miaB (tRNA-2-methylthio-N(6)-dimethylallyladenosine synthase) in Francisella tularensis [A0Q6T5]

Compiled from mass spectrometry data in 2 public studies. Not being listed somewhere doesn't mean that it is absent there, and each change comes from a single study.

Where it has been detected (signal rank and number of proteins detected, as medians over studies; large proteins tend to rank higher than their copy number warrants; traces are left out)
* cultured cells  #240 of 1300 (1 study)

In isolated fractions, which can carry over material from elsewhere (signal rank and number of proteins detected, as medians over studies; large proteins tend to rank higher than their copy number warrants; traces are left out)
* cultured cells, membranes  #310 of 1100 (1 study)

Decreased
* lpxD1 null mutant vs wild type, both at 18 °C — membrane-enriched fraction of Francisella tularensis subsp. novicida U112 cultures — 1.8× (n=3)
* lpxD1 null mutant vs wild type, both at 25 °C — membrane-enriched fraction of Francisella tularensis subsp. novicida U112 cultures — 2× (n=3)